== Chaetomium thermophilum CTHT_0063590, ubiquitinyl hydrolase 1 [G0SEF8] ==

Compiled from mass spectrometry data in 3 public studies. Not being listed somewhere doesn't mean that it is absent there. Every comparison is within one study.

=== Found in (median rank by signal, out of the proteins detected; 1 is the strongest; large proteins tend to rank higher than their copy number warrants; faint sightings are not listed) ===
• mycelium [rank 840 of 3700 (1 study)]
• cultured cells [rank 1400 of 5000 (1 study)]

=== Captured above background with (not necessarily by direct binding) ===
• IgG-Sepharose TAP pull-outs from mycelium of Chaetomium thermophilum | Naa15 pull-down vs untagged wild-type control | 12-fold (n=3)